**Caenorhabditis elegans Tyrosine-protein kinase receptor ver-3 (ver-3)**

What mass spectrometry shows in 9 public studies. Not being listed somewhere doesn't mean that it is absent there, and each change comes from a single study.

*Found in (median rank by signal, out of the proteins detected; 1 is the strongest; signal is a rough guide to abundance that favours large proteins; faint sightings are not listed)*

* young adult; no. 1800 of 5400 (1 study)
* whole animal; no. 2000 of 5500 (2 studies, 1100 to 2900)
* whole body; no. 3500 of 5300 (3 studies, 1700 to 4100)
* whole organism; no. 3500 of 5300 (1 study)
* L4 larva; no. 3900 of 6000 (1 study)

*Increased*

* day 6 vs day 0, wild type, in insoluble protein aggregates from Caenorhabditis elegans: 1.8× (n=3)

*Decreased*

* day 5 vs day 1 of adulthood, wild type, in whole adult C. elegans worms: 2.7× (n=4)